## PPCS phosphopantothenoylcysteine synthetase in Equus caballus

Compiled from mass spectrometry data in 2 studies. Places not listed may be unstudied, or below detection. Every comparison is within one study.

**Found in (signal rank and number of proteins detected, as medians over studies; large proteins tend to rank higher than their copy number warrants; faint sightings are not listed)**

right atrium  #2200 of 4800 (1 study)
left atrium  #2200 of 4500 (1 study)
right ventricle  #2400 of 4600 (1 study)
articular cartilage  #2000 of 3000 (1 study)
left ventricle  #2500 of 4500 (1 study)